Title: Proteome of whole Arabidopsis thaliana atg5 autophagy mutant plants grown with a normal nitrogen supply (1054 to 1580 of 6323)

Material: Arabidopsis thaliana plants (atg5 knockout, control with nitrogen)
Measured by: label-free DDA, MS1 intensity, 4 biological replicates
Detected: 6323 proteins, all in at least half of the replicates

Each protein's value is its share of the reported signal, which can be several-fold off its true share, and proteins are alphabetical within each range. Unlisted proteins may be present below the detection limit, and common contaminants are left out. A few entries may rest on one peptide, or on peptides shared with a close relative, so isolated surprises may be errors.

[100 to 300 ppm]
symbol,protein
4CLL7,4-coumarate--CoA ligase-like 7
AAO2,Indole-3-acetaldehyde oxidase
ABCI6,"ABC transporter I family member 6, chloroplastic"
ACLA-1,ATP-citrate synthase alpha chain protein 1
AHA1,"ATPase 1, plasma membrane-type"
AKR2B,Ankyrin repeat domain-containing protein 2B
AKR4C8,Aldo-keto reductase family 4 member C8
ALEU,Thiol protease aleurain
ALPHAC-AD,AP-2 complex subunit alpha-2
ANN4,Annexin D4
AOC4,"Allene oxide cyclase 4, chloroplastic"
AP4M,AP-4 complex subunit mu
ARA1,L-arabinokinase
ASE2,"Amidophosphoribosyltransferase 2, chloroplastic"
ASNAP2,Alpha-soluble NSF attachment protein 2
At1g02080,Uncharacterized protein At1g02080
At1g02150,Pentatricopeptide repeat-containing protein At1g02150
At1g06900,Nardilysin-like
At1g08110,Lactoylglutathione lyase
AT1G15140.1,FERREDOXIN-NADP(+) OXIDOREDUCTASE -LIKE
At1g25520,GDT1-like protein 4
At1g27020,2-oxoadipate dioxygenase/decarboxylase
At1g28350,"Tyrosine--tRNA ligase 2, cytoplasmic"
At1g33590,Leucine-rich repeat (LRR) family protein
AT1G45201.3,"ARABIDOPSIS THALIANA TRIACYLGLYCEROL LIPASE-LIKE 1, triacylglycerol lipase-like 1"
AT1G49670.2,
AT1G56050.1,
At1g56110,homolog of nucleolar protein NOP56
At1g59960,NADP-dependent oxidoreductase domain-containing protein
At1g62780,"Dimethylallyl, adenosine tRNA methylthiotransferase"
At1g66070,Eukaryotic translation initiation factor 3 subunit J
At1g73230,Nascent polypeptide-associated complex subunit beta
At1g76010,Uncharacterized protein At1g76010
At1g76140,Prolyl endopeptidase
At1g80930,At1g80930/F23A5_23
At2g05830,Methylthioribose-1-phosphate isomerase
At2g20760,Clathrin light chain 1
AT2G26740.1,soluble epoxide hydrolase
At2g27680,At2g27680/F15K20.22
At2g29340,Tropinone reductase homolog At2g29340
At2g36580,Pyruvate kinase
At2g37690,phosphoribosylaminoimidazole carboxylase
At2g39080,EMBRYO DEFECTIVE 2799
At2g45990,Ribosomal RNA small subunit methyltransferase G
AT3G04260.1,"plastid transcriptionally active 3, PIGMENT DEFECTIVE 324"
At3g15260,Probable protein phosphatase 2C 39
At3g17940,Aldose 1-epimerase
At3g19010,Fe2OG dioxygenase domain-containing protein
AT3G19830.4,
At3g22120,cell wall-plasma membrane linker protein
At3g26720,Alpha-mannosidase At3g26720
At3g49470,Nascent polypeptide-associated complex subunit alpha-like protein 2
AT3G52500.1,
At3g53560,Uncharacterized protein
At3g56460,Enoyl reductase (ER) domain-containing protein
At3g57050,"Cystathionine beta-lyase, chloroplastic"
At3g57890,TBCC domain-containing protein 1
At3g62010,Metal ion-binding protein
At4g02580,"NADH dehydrogenase [ubiquinone] flavoprotein 2, mitochondrial"
At4g17830,Acetylornithine deacetylase
At4g22690,"cytochrome P450, family 706, subfamily A, polypeptide 1"
At4g28440,Uncharacterized protein At4g28440
At4g29120,"Probable 3-hydroxyisobutyrate dehydrogenase-like 1, mitochondrial"
AT4G30720.1,PIGMENT DEFECTIVE 327
At4g34730,"Probable ribosome-binding factor A, chloroplastic"
At4g37300,maternal effect embryo arrest 59
At4g39280,"Phenylalanine--tRNA ligase alpha subunit, cytoplasmic"
At5g03100,F-box protein At5g03100
At5g06060,Tropinone reductase homolog At5g06060
AT5G08540.1,
At5g11560,ER membrane protein complex subunit 1
At5g11770,"NADH dehydrogenase [ubiquinone] iron-sulfur protein 7, mitochondrial"
At5g13980,Probable alpha-mannosidase At5g13980
At5g14910,AT5g14910/F2G14_30
At5g17530,"phosphoglucomutase (alpha-D-glucose-1,6-bisphosphate-dependent)"
At5g20060,Alpha/beta-Hydrolases superfamily protein
At5g22580,Stress-response A/B barrel domain-containing protein At5g22580
AT5G26260.1,
At5g35170,"Adenylate kinase 5, chloroplastic"
At5g36230,ARM repeat superfamily protein
At5g38830,"Cysteine--tRNA ligase 2, cytoplasmic"
At5g44720,(thale cress) hypothetical protein
At5g45510,Probable disease resistance protein At5g45510
At5g47190,Large ribosomal subunit protein bL19cy
At5g49110,Fanconi anemia group I-like protein
At5g52840,"Probable NADH dehydrogenase [ubiquinone] 1 alpha subcomplex subunit 5, mitochondrial"
At5g57330,glucose-6-phosphate 1-epimerase
At5g58490,NAD-dependent epimerase/dehydratase domain-containing protein
At5g59250,"D-xylose-proton symporter-like 3, chloroplastic"
AT5G59613.2,
At5g64460,Phosphoglycerate mutase-like protein 1
At5g66530,glucose-6-phosphate 1-epimerase
ATP4,ATP synthase protein MI25
ATS1,"Glycerol-3-phosphate acyltransferase, chloroplastic"
AXS1,UDP-D-apiose/UDP-D-xylose synthase 1
BFRUCT4,"Acid beta-fructofuranosidase 4, vacuolar"
BGAL1,Beta-galactosidase 1
BIG3,Brefeldin A-inhibited guanine nucleotide-exchange protein 3
BRR2A,DExH-box ATP-dependent RNA helicase DExH12
BTF3,Basic transcription factor 3
CBBY,CBBY-like protein
CBR1,NADH--cytochrome b5 reductase 1
CEQORH,Chloroplast envelope quinone oxidoreductase homolog
CER2,Protein ECERIFERUM 2
CHI-B,Basic endochitinase B
clpP1,Chloroplastic ATP-dependent Clp protease proteolytic subunit 1
CLPP3,"ATP-dependent Clp protease proteolytic subunit 3, chloroplastic"
CLPP6,"ATP-dependent Clp protease proteolytic subunit 6, chloroplastic"
CLPR1,"ATP-dependent Clp protease proteolytic subunit-related protein 1, chloroplastic"
CLPR4,"ATP-dependent Clp protease proteolytic subunit-related protein 4, chloroplastic"
CLPT2,"ATP-dependent Clp protease ATP-binding subunit CLPT2, chloroplastic"
CML27,Probable calcium-binding protein CML27
CPK3,Calcium-dependent protein kinase 3
CSP2,Cold shock protein 2
CWINV1,"Beta-fructofuranosidase, insoluble isoenzyme CWINV1"
CYC1-1,"Cytochrome c1 1, heme protein, mitochondrial"
CYCLASE1,Cyclase-like protein 1
CYFBP,"Fructose-1,6-bisphosphatase, cytosolic"
CYN,Cyanate hydratase
CYP38,"Peptidyl-prolyl cis-trans isomerase CYP38, chloroplastic"
DAAT,"D-amino-acid transaminase, chloroplastic"
DAPB2,"4-hydroxy-tetrahydrodipicolinate reductase 2, chloroplastic"
DDI1,Protein DNA-DAMAGE INDUCIBLE 1
DEGP2,"Protease Do-like 2, chloroplastic"
DEK3,DEK domain-containing chromatin-associated protein 3
DHS1,"Phospho-2-dehydro-3-deoxyheptonate aldolase 1, chloroplastic"
DJ1B,Protein DJ-1 homolog B
DSP4,"Phosphoglucan phosphatase DSP4, chloroplastic"
ECR1,NEDD8-activating enzyme E1 catalytic subunit
EIF4A3,Eukaryotic initiation factor 4A-III homolog
EMB2247,"Valine--tRNA ligase, chloroplastic/mitochondrial 2"
EMB86,"Alanine--tRNA ligase, chloroplastic/mitochondrial"
FER3,"Ferritin-3, chloroplastic"
FLA2,Fasciclin-like arabinogalactan protein 2
FLA7,Fasciclin-like arabinogalactan protein 7
FMT,Clustered mitochondria protein
FOLD4,"Bifunctional protein FolD 4, chloroplastic"
FYPP3,Phytochrome-associated serine/threonine-protein phosphatase 3
GDPDL3,Glycerophosphodiester phosphodiesterase GDPDL3
GER1,GDP-L-fucose synthase 1
GLB1,Nitrogen regulatory protein P-II homolog
GLTP1,Glycolipid transfer protein 1
GNL1,ARF guanine-nucleotide exchange factor GNL1
GPX1,"Phospholipid hydroperoxide glutathione peroxidase 1, chloroplastic"
GRXS16,"Bifunctional monothiol glutaredoxin-S16, chloroplastic"
GSDA,Guanosine deaminase
GSTU26,Glutathione S-transferase U26
GSTU27,Glutathione S-transferase U27
GWD3,"Phosphoglucan, water dikinase, chloroplastic"
HDT2,Histone deacetylase HDT2
HEXO1,Beta-hexosaminidase 1
HIRD11,Dehydrin HIRD11
HNL,Alpha-hydroxynitrile lyase
HO1,"Heme oxygenase 1, chloroplastic"
HSK,Homoserine kinase
HSP70-16,Heat shock 70 kDa protein 16
HSP90-1,Heat shock protein 90-1
HXK1,Hexokinase-1
IGMT1,Indole glucosinolate O-methyltransferase 1
IGMT5,Indole glucosinolate O-methyltransferase 5
IGPS,"Indole-3-glycerol phosphate synthase, chloroplastic"
IMDH2,"3-isopropylmalate dehydrogenase 2, chloroplastic"
IMDH3,"3-isopropylmalate dehydrogenase 3, chloroplastic"
IMPA1,Importin subunit alpha-1
JAL35,Jacalin-related lectin 35
JAL41,Jacalin-related lectin 41
KAS2,"3-oxoacyl-[acyl-carrier-protein] synthase II, chloroplastic"
KDSA1,2-dehydro-3-deoxyphosphooctonate aldolase 1
LFNR2,"Ferredoxin--NADP reductase, leaf isozyme 2, chloroplastic"
LHCB4.1,"Chlorophyll a-b binding protein CP29.1, chloroplastic"
LHCB4.2,"Chlorophyll a-b binding protein CP29.2, chloroplastic"
LOX1,Linoleate 9S-lipoxygenase 1
LTA3,"Dihydrolipoyllysine-residue acetyltransferase component 1 of pyruvate dehydrogenase complex, mitochondrial"
MAP1B,"Methionine aminopeptidase 1B, chloroplastic"
MCCA,"Methylcrotonoyl-CoA carboxylase subunit alpha, mitochondrial"
MDH2,"Malate dehydrogenase 2, cytoplasmic"
MES2,Methylesterase 2
MFP2,Peroxisomal fatty acid beta-oxidation multifunctional protein MFP2
MRF3,MA3 DOMAIN-CONTAINING TRANSLATION REGULATORY FACTOR 3
NAD-ME1,"NAD-dependent malic enzyme 1, mitochondrial"
NAD7,NADH dehydrogenase [ubiquinone] iron-sulfur protein 2
NAGK,"Acetylglutamate kinase, chloroplastic"
NBR1,Protein NBR1 homolog
NIA1,Nitrate reductase [NADH] 1
NIT3,Nitrilase 3
NOP5-2,Probable nucleolar protein 5-2
NSF,Vesicle-fusing ATPase
NTF2,Nuclear transport factor 2
NTF2A,Nuclear transport factor 2A
NTRC,NADPH-dependent thioredoxin reductase 3
OVA2,"Isoleucine--tRNA ligase, chloroplastic/mitochondrial"
OVA3,"Glutamate--tRNA ligase, chloroplastic/mitochondrial"
OVA6,"Proline--tRNA ligase, chloroplastic/mitochondrial"
PATL1,Patellin-1
PATL3,Patellin-3
PBB1,Proteasome subunit beta type-7-A
PDC2,Pyruvate decarboxylase 2
PDIL2-3,Protein disulfide-isomerase 2-3
PER39,Peroxidase 39
PIN1,Peptidyl-prolyl cis-trans isomerase Pin1
PIP,Proline iminopeptidase
PIP1-5,Probable aquaporin PIP1-5
PIP2-7,Aquaporin PIP2-7
PLAT1,PLAT domain-containing protein 1
PNSL5,"Photosynthetic NDH subunit of lumenal location 5, chloroplastic"
PP2AA3,Serine/threonine-protein phosphatase 2A 65 kDa regulatory subunit A gamma isoform
PPA5,Soluble inorganic pyrophosphatase 5
PRS4,Ribose-phosphate pyrophosphokinase 4
PSAF,"Photosystem I reaction center subunit III, chloroplastic"
psbA,Photosystem II protein D1
psbC,Photosystem II CP43 reaction center protein
PUB1,Probable ubiquitin conjugation factor E4
PUMP1,Mitochondrial uncoupling protein 1
PUR5,"Phosphoribosylformylglycinamidine cyclo-ligase, chloroplastic"
PUR7,"Phosphoribosylaminoimidazole-succinocarboxamide synthase, chloroplastic"
PURA1,Transcription factor Pur-alpha 1
PYR1,Abscisic acid receptor PYR1
PYR4,"Dihydroorotase, mitochondrial"
QCR7-1,"Cytochrome b-c1 complex subunit 7-1, mitochondrial"
RABB1C,Ras-related protein RABB1c
RAF1.1,"Rubisco accumulation factor 1.1, chloroplastic"
RANBP1A,Ran-binding protein 1 homolog a
RBG2,"Glycine-rich RNA-binding protein 2, mitochondrial"
RBOHJ,Putative respiratory burst oxidase homolog protein J
RD21A,Cysteine proteinase RD21A
RHD3,Protein ROOT HAIR DEFECTIVE 3
RHM2,"Trifunctional UDP-glucose 4,6-dehydratase/UDP-4-keto-6-deoxy-D-glucose 3,5-epimerase/UDP-4-keto-L-rhamnose-reductase RHM2"
RPL13D,Large ribosomal subunit protein eL13x
RPL14A,Large ribosomal subunit protein eL14z
RPL17,Large ribosomal subunit protein bL17c
RPL18,Large ribosomal subunit protein uL18c
RPL18AC,Large ribosomal subunit protein eL20x
RPL22C,Large ribosomal subunit protein eL22y
RPL29,Large ribosomal subunit protein uL29c
RPL30B,Large ribosomal subunit protein eL30y
RPL32B,Large ribosomal subunit protein eL32y
RPL35D,Large ribosomal subunit protein uL29w
RPL37A,Large ribosomal subunit protein eL37z
RPN10,26S proteasome non-ATPase regulatory subunit 4 homolog
rps15,Small ribosomal subunit protein uS15c
RPS15AD,Small ribosomal subunit protein uS8x
RPS16-1,Small ribosomal subunit protein bS16cy
rps18,Small ribosomal subunit protein bS18c
RPS25B,Small ribosomal subunit protein eS25y
RPS27D,Small ribosomal subunit protein eS27w
RPS6A,Small ribosomal subunit protein eS6z
S-ACP-DES5,"Stearoyl-[acyl-carrier-protein] 9-desaturase 5, chloroplastic"
SAC7,Phosphoinositide phosphatase SAC7
SBT1.7,Subtilisin-like protease SBT1.7
SCP2,Sterol carrier protein 2
SDH2-1,"Succinate dehydrogenase [ubiquinone] iron-sulfur subunit 1, mitochondrial"
SEC13B,Protein transport protein SEC13 homolog B
SEC24B,Protein transport protein SEC24 B
SGT1B,Protein SGT1 homolog B
SKP1A,SKP1-like protein 1A
SKU5,Monocopper oxidase-like protein SKU5
SPDSYN2,Spermidine synthase 2
SPP2,Probable sucrose-phosphatase 2
SPS2,Probable sucrose-phosphate synthase 2
STR16,"Thiosulfate sulfurtransferase 16, chloroplastic"
SUMO2,Small ubiquitin-related modifier 2
THF1,"Protein THYLAKOID FORMATION 1, chloroplastic"
TIC40,"Protein TIC 40, chloroplastic"
TIF3K1,Eukaryotic translation initiation factor 3 subunit K
TIM,"Triosephosphate isomerase, chloroplastic"
TL17,"Thylakoid lumenal 17.4 kDa protein, chloroplastic"
TL29,"Thylakoid lumenal 29 kDa protein, chloroplastic"
TOC159,"Translocase of chloroplast 159, chloroplastic"
TOC75-3,"Protein TOC75-3, chloroplastic"
TPL,Protein TOPLESS
TS2,"Threonine synthase 2, chloroplastic"
TSA1,"Tryptophan synthase alpha chain, chloroplastic"
UBC9,SUMO-conjugating enzyme UBC9
UBP12,Ubiquitin C-terminal hydrolase 12
UGD4,UDP-glucose 6-dehydrogenase 4
UGP1,UTP--glucose-1-phosphate uridylyltransferase 1
UGT74B1,UDP-glycosyltransferase 74B1
UGT74C1,UDP-glycosyltransferase 74C1
UGT74D1,UDP-glycosyltransferase 74D1
UGT75D1,UDP-glycosyltransferase 75D1
UGT88A1,UDP-glycosyltransferase 88A1
UGT89C1,Flavonol 7-O-rhamnosyltransferase
UVR8,Ultraviolet-B receptor UVR8
VCS,Enhancer of mRNA-decapping protein 4
VHA-D,V-type proton ATPase subunit D
VHA-G1,V-type proton ATPase subunit G1
VLN4,Villin-4
VPS26A,Vacuolar protein sorting-associated protein 26A
VPS35C,Vacuolar protein sorting-associated protein 35C
VSR4,Vacuolar-sorting receptor 4
XTH4,Xyloglucan endotransglucosylase/hydrolase protein 4
XTH7,Probable xyloglucan endotransglucosylase/hydrolase protein 7

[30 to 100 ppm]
gene,description
4CL1,4-coumarate--CoA ligase 1
AAE7,"Acetate/butyrate--CoA ligase AAE7, peroxisomal"
ABCF4,ABC transporter F family member 4
ACLB-2,ATP-citrate synthase beta chain protein 2
AGO1,Protein argonaute 1
AIR12,Auxin-induced in root cultures protein 12
AKHSDH2,"Bifunctional aspartokinase/homoserine dehydrogenase 2, chloroplastic"
AMI1,Amidase 1
ARP2,Large ribosomal subunit protein uL3y
ASA1,"Anthranilate synthase alpha subunit 1, chloroplastic"
At1g05350,Ubiquitin-like modifier-activating enzyme 5
At1g06550,3-hydroxyisobutyryl-CoA hydrolase-like protein 5
At1g07660,Histone H4
At1g22410,Phospho-2-dehydro-3-deoxyheptonate aldolase
At1g23130,At1g23130/T26J12_10
AT1G29310.1,
At1g31730,AP-4 complex subunit epsilon
At1g43560,"Thioredoxin Y2, chloroplastic"
At1g50380,Prolyl endopeptidase
At1g62640,"Beta-ketoacyl-[acyl-carrier-protein] synthase III, chloroplastic"
At1g64710,Alcohol dehydrogenase-like 4
AT1G65540.3,leucine zipper-EF-hand-containing transmembrane protein 2
At1g75280,Isoflavone reductase homolog P3
At2g17340,Damage-control phosphatase At2g17340
At2g24580,Probable sarcosine oxidase
At2g36360,AT2G36360 protein
At2g44310,(thale cress) hypothetical protein
At2g47640,Small nuclear ribonucleoprotein Sm D2
At3g01520,Universal stress protein A-like protein
At3g02730,"Thioredoxin F1, chloroplastic"
At3g15450,Aluminum induced protein with YGL and LRDR motifs
At3g20790,NAD(P)-binding Rossmann-fold superfamily protein
At3g20820,Leucine-rich repeat-containing N-terminal plant-type domain-containing protein
At3g45190,SIT4 phosphatase-associated family protein
At3g47110,Putative receptor-like protein kinase At3g47110
AT3G50590.1,
At3g60440,Phosphoglycerate mutase family protein
At3g62360,Uncharacterized protein At3g62360
At3g63540,"Thylakoid lumenal 19 kDa protein, chloroplastic"
AT4G00860.1,Arabidopsis thaliana ozone-induced protein 1
At4g09040,Uncharacterized protein AT4g09040
At4g13200,"Uncharacterized protein At4g13200, chloroplastic"
At4g20440,small nuclear ribonucleoprotein associated protein B
At4g27640,importin-beta 4
At4g33120,Uncharacterized protein
At4g33640,Costars family protein At4g33640
At4g36195,Prolyl carboxypeptidase like protein
AT4G38920.1,vacuolar-type H(+)-ATPase C3
At5g01650,MIF/D-DT-like 2
AT5G04400.1,NAC domain containing protein 77
At5g13560,At5g13560
At5g13850,Nascent polypeptide-associated complex subunit alpha-like protein 3
At5g16450,Putative 4-hydroxy-4-methyl-2-oxoglutarate aldolase 2
At5g19370,"Rhodanese-like/PpiC domain-containing protein 12, chloroplastic"
At5g19860,Uncharacterized protein
At5g24260,At5g24260
At5g26280,AT5g26280/T19G15_130
AT5G38530.1,tryptophan synthase beta type 2
At5g39410,Probable mitochondrial saccharopine dehydrogenase-like oxidoreductase At5g39410
At5g39570,Uncharacterized protein At5g39570
At5g42850,Thioredoxin-like protein Clot
AT5G43960.1,
At5g65750,"2-oxoglutarate dehydrogenase, E1 component"
atpE,"ATP synthase epsilon chain, chloroplastic"
BAG7,BAG family molecular chaperone regulator 7
BAM3,"Beta-amylase 3, chloroplastic"
BGLU26,"Beta-glucosidase 26, peroxisomal"
CAD1,Probable cinnamyl alcohol dehydrogenase 1
CAM7,Calmodulin-7
CDA1,Cytidine deaminase 1
CHLM,"Magnesium protoporphyrin IX methyltransferase, chloroplastic"
CLC2,Clathrin light chain 2
CLMP1,Protein CLMP1
COX6B-1,Cytochrome c oxidase subunit 6b-1
CPN60B3,"Chaperonin 60 subunit beta 3, chloroplastic"
CRD1,"Magnesium-protoporphyrin IX monomethyl ester [oxidative] cyclase, chloroplastic"
CSN3,COP9 signalosome complex subunit 3
CSN4,COP9 signalosome complex subunit 4
CXE5,Probable carboxylesterase 5
CYP19-4,Peptidyl-prolyl cis-trans isomerase CYP19-4
CYSD1,Bifunctional L-3-cyanoalanine synthase/cysteine synthase D1
DCD,"Bifunctional D-cysteine desulfhydrase/1-aminocyclopropane-1-carboxylate deaminase, mitochondrial"
DDB1A,DNA damage-binding protein 1a
DIT1,"Dicarboxylate transporter 1, chloroplastic"
DJ1E,DJ-1 protein homolog E
DPE1,"4-alpha-glucanotransferase DPE1, chloroplastic/amyloplastic"
DRG1,Developmentally-regulated G-protein 1
DRP1C,Phragmoplastin DRP1C
DRT102,DNA damage-repair/toleration protein DRT102
DSK2A,Ubiquitin domain-containing protein DSK2a
EBM,Mannosylglycoprotein endo-beta-mannosidase
ECH2,"Enoyl-CoA hydratase 2, peroxisomal"
ECI2,"Enoyl-CoA delta isomerase 2, peroxisomal"
EIF(ISO)4E,Eukaryotic translation initiation factor isoform 4E
EIF6-2,Eukaryotic translation initiation factor 6-2
EMB2768,"Tyrosine--tRNA ligase, chloroplastic/mitochondrial"
ENO3,Cytosolic enolase 3
ENODL14,Early nodulin-like protein 14
ENODL15,Early nodulin-like protein 15
ERDJ3B,DnaJ protein ERDJ3B
FAH,Fumarylacetoacetase
FKBP12,Peptidyl-prolyl cis-trans isomerase FKBP12
FKBP15-1,Peptidyl-prolyl cis-trans isomerase FKBP15-1
FLA1,Fasciclin-like arabinogalactan protein 1
FLA13,Fasciclin-like arabinogalactan protein 13
FSD2,"Superoxide dismutase [Fe] 2, chloroplastic"
GAMMACA3,"Gamma carbonic anhydrase 3, mitochondrial"
GC6,Golgin candidate 6
GDPDL4,Glycerophosphodiester phosphodiesterase GDPDL4
GET3A,ATPase GET3A
GH3.15,Indole-3-acetic acid-amido synthetase GH3.15
GH3.17,Indole-3-acetic acid-amido synthetase GH3.17
GLX2-2,Hydroxyacylglutathione hydrolase cytoplasmic
GLYR2,"Glyoxylate/succinic semialdehyde reductase 2, chloroplastic"
GPX8,Probable glutathione peroxidase 8
GRXS15,"Monothiol glutaredoxin-S15, mitochondrial"
GRXS17,Monothiol glutaredoxin-S17
GSTT1,Glutathione S-transferase T1
GSTZ1,Glutathione S-transferase Z1
HDT3,Histone deacetylase HDT3
HIR3,Hypersensitive-induced response protein 3
HSBP,Heat shock factor-binding protein
HSP70-15,Heat shock 70 kDa protein 15
HSP70-2,Heat shock 70 kDa protein 2
HSP70-4,Heat shock 70 kDa protein 4
ITPK1,Inositol-tetrakisphosphate 1-kinase 1
IVD,"Isovaleryl-CoA dehydrogenase, mitochondrial"
KCR1,Very-long-chain 3-oxoacyl-CoA reductase 1
LHCB3,"Chlorophyll a-b binding protein 3, chloroplastic"
LKR/SDH,Alpha-aminoadipic semialdehyde synthase
LON1,"Lon protease homolog 1, mitochondrial"
LTP1,Non-specific lipid-transfer protein 1
MEE4,NADH dehydrogenase [ubiquinone] 1 alpha subcomplex subunit 13-A
Mge2,"GrpE protein homolog 2, mitochondrial"
MORF8,"Multiple organellar RNA editing factor 8, chloroplastic/mitochondrial"
MORF9,"Multiple organellar RNA editing factor 9, chloroplastic"
MPK6,Mitogen-activated protein kinase 6
MSR4,"Peptide methionine sulfoxide reductase A4, chloroplastic"
MTK,Methylthioribose kinase
MTN1,5'-methylthioadenosine nucleosidase
NAD9,NADH dehydrogenase [ubiquinone] iron-sulfur protein 3
NAP1;3,Nucleosome assembly protein 1;3
NIFS1,"Cysteine desulfurase, mitochondrial"
NRP1,NAP1-related protein 1
OPR3,12-oxophytodienoate reductase 3
ORP3C,Oxysterol-binding protein-related protein 3C
OVA5,"Lysine--tRNA ligase, chloroplastic/mitochondrial"
P5CSB,Delta-1-pyrroline-5-carboxylate synthase B
PAL3,Phenylalanine ammonia-lyase 3
PANK2,Pantothenate kinase 2
PAP3,"Probable plastid-lipid-associated protein 3, chloroplastic"
PAT,Bifunctional aspartate aminotransferase and glutamate/aspartate-prephenate aminotransferase
PAT1,"Anthranilate phosphoribosyltransferase, chloroplastic"
PATL4,Patellin-4
PCS1,Glutathione gamma-glutamylcysteinyltransferase 1
PDF1B,"Peptide deformylase 1B, chloroplastic/mitochondrial"
PDIL1-6,Protein disulfide isomerase-like 1-6
PER12,Peroxidase 12
PER37,Peroxidase 37
PER57,Peroxidase 57
PER71,Peroxidase 71
petC,"Cytochrome b6-f complex iron-sulfur subunit, chloroplastic"
petD,Cytochrome b6-f complex subunit 4
PFK7,ATP-dependent 6-phosphofructokinase 7
PFP-BETA2,Pyrophosphate--fructose 6-phosphate 1-phosphotransferase subunit beta 2
PHOS34,Universal stress protein PHOS34
PK,Pyridoxal kinase
PMRT15,Protein arginine N-methyltransferase 1.5
PPC3-1.2,Probable protein phosphatase 2C 20
PPD6,"PsbP domain-containing protein 6, chloroplastic"
PRP19A,Pre-mRNA-processing factor 19 homolog 1
PRP39-1,Pre-mRNA-processing factor 39-1
psaA,Photosystem I P700 chlorophyll a apoprotein A1
psaC,Photosystem I iron-sulfur center
PSAG,"Photosystem I reaction center subunit V, chloroplastic"
PSAT2,"Phosphoserine aminotransferase 2, chloroplastic"
PTP1,Protein-tyrosine-phosphatase PTP1
PUR2,"Phosphoribosylamine--glycine ligase, chloroplastic"
PYD3,Beta-ureidopropionase
PYL1,Abscisic acid receptor PYL1
QPT,"Nicotinate-nucleotide pyrophosphorylase [carboxylating], chloroplastic"
RABA2C,Ras-related protein RABA2c
RABC1,Ras-related protein RABC1
RABG3F,Ras-related protein RABG3f
RABH1B,Ras-related protein RABH1b
RBP45B,Polyadenylate-binding protein RBP45B
RBP45C,Polyadenylate-binding protein RBP45C
RCCR,"Red chlorophyll catabolite reductase, chloroplastic"
RFNR2,"Ferredoxin--NADP reductase, root isozyme 2, chloroplastic"
RPL13,Large ribosomal subunit protein uL13c
rpl22,Large ribosomal subunit protein uL22c
rpl23-A,Large ribosomal subunit protein uL23cz/uL23cy
RPL28,Large ribosomal subunit protein bL28c
RPL7D,Large ribosomal subunit protein uL30w
RPL8C,Large ribosomal subunit protein uL2x
rpoA,DNA-directed RNA polymerase subunit alpha
RPP1B,Large ribosomal subunit protein P1z
RPS28C,Small ribosomal subunit protein eS28x
RPS6,Small ribosomal subunit protein bS6c
RTNLB1,Reticulon-like protein B1
SAD2,Importin beta-like SAD2
SBE2.2,"1,4-alpha-glucan-branching enzyme 2-2, chloroplastic/amyloplastic"
SBT1.8,Subtilisin-like protease SBT1.8
SCD2,Coiled-coil domain-containing protein SCD2
SDH6,"Succinate dehydrogenase subunit 6, mitochondrial"
SHM2,"Serine hydroxymethyltransferase 2, mitochondrial"
SOT17,Cytosolic sulfotransferase 17
SRK2C,Serine/threonine-protein kinase SRK2C
SRP-54C,Signal recognition particle subunit SRP54 3
STR18,Thiosulfate sulfurtransferase 18
STT3A,Dolichyl-diphosphooligosaccharide--protein glycosyltransferase subunit STT3A
SUFE1,"SufE-like protein 1, chloroplastic/mitochondrial"
SVR3,"Putative elongation factor TypA-like SVR3, chloroplastic"
TIM9,Mitochondrial import inner membrane translocase subunit TIM9
TIP1-1,Aquaporin TIP1-1
TMN12,Transmembrane 9 superfamily member 12
TMN8,Transmembrane 9 superfamily member 8
TOL1,TOM1-like protein 1
TOPP2,Serine/threonine-protein phosphatase PP1 isozyme 2
UCR1-2,"Cytochrome b-c1 complex subunit Rieske-2, mitochondrial"
UCRQ-1,"Cytochrome b-c1 complex subunit 8-1, mitochondrial"
UGD3,UDP-glucose 6-dehydrogenase 3
UGE2,UDP-glucose 4-epimerase 2
UGT72B1,UDP-glycosyltransferase 72B1
UGT74F2,UDP-glycosyltransferase 74F2
UGT78D1,Flavonol-3-O-rhamnosyltransferase
UGT85A2,UDP-glycosyltransferase 85A2
VAMP722,Vesicle-associated membrane protein 722
VHA-d1,V-type proton ATPase subunit d1
VIK,Serine/threonine-protein kinase VIK
VIPP1,"Membrane-associated protein VIPP1, chloroplastic"
VTE3,"2-methyl-6-phytyl-1,4-hydroquinone methyltransferase, chloroplastic"
WDR12,Ribosome biogenesis protein WDR12 homolog
YMF19,ATP synthase protein YMF19
ZDS1,"Zeta-carotene desaturase, chloroplastic/chromoplastic"